## SAR1B (small monomeric GTPase), Felis catus [A0ABI7ZJK9]

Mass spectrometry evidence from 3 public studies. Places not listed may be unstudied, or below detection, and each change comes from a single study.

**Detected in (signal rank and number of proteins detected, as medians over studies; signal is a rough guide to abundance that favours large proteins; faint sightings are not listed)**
* skeletal muscle | rank 180 of 2100 (1 study)
* blood serum | rank 260 of 1600 (1 study)
* renal cortex | rank 1000 of 2600 (1 study)
* renal medulla | rank 1300 of 2400 (1 study)